# Candida albicans Hexose transporter (HGT6)

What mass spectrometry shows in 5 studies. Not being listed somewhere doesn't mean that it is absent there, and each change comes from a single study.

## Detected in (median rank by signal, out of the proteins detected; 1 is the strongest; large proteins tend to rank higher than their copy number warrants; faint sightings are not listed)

- cultured cells — no. 900 of 3600 (3 studies, 370 to 1800)
- bone marrow-derived macrophages (Mus musculus with Candida albicans) — no. 2900 of 9300 (1 study)

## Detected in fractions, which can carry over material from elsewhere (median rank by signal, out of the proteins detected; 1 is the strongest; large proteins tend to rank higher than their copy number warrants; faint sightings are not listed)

- cultured cells, mitochondria — no. 74 of 2000 (1 study)

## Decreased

- Spider medium vs YNB minimal medium — Candida albicans SC5314 cells — 1.9x (n=4)